I79_012714 Hydroxysteroid dehydrogenase-like protein 2 in Cricetulus griseus [G3HPK0]

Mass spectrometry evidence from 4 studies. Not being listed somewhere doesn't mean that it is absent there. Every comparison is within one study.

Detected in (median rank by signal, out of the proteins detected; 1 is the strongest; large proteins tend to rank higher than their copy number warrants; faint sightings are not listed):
CHO-K1GS cells — no. 800 of 4700 (1 study)
CHO-K1 cells — no. 1200 of 4400 (3 studies, 500 to 1700)

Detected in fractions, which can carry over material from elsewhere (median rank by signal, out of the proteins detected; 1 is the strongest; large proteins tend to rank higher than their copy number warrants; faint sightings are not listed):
CHO cells, subcellular fractions pooled — no. 890 of 4600 (1 study)